== Bos taurus Transcription and mRNA export factor ENY2 (ENY2) ==

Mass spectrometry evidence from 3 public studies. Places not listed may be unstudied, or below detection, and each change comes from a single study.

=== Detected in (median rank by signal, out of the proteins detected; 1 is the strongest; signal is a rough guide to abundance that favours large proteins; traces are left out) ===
- granulosa cells | #970 of 4100 (1 study)
- testis | #1400 of 4400 (1 study)
- MDBK cells (Bos taurus with Caprine alphaherpesvirus 1) | #1800 of 3100 (1 study)
- MDBK cells | #1800 of 3100 (1 study)